CHMP1B, Charged multivesicular body protein 1b in Gallus gallus

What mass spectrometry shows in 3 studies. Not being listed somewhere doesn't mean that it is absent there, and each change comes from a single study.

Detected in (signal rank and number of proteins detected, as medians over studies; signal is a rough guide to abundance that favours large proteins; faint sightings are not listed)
• chondrogenic micromass culture [#1700 of 5900 (1 study)]
• brain [#2600 of 6300 (1 study)]
• DT40 cells [#3700 of 6100 (1 study)]

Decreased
• day 6 vs day 1 of chondrogenic culture — chondrogenic micromass cultures from chicken embryonic limb bud chondroprogenitor cells — 1.7× (n=3)